## Q29126 – Protein WAP-3 in Sus scrofa

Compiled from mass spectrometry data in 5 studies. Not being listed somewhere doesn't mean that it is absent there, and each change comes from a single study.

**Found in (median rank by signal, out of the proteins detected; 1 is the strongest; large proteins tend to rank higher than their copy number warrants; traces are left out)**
- blood plasma	#490 of 1000 (1 study)
- jejunum	#950 of 3500 (1 study)
- jejunum (Sus scrofa domesticus with Porcine epidemic diarrhea virus)	#810 of 1300 (1 study)

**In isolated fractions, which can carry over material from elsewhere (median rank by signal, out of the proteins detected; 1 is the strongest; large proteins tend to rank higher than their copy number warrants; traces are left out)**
- small intestine, decellularized extracellular matrix	#73 of 320 (1 study)
- blood plasma, depleted of abundant proteins	#260 of 1100 (1 study)